GABARAP (GABA type A receptor-associated protein) in Chlorocebus sabaeus [A0A0D9RHK5]

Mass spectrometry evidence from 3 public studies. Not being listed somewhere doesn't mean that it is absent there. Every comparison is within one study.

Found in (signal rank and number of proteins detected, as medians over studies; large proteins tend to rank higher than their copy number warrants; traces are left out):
• Vero E6 cells — rank 1500 of 5100 (2 studies, 1300 to 1600)
• Vero E6 cells (Chlorocebus sabaeus with Severe acute respiratory syndrome coronavirus 2) — rank 1500 of 5200 (2 studies, 1500 to 1600)
• COS-7 cells — rank 2700 of 7900 (1 study)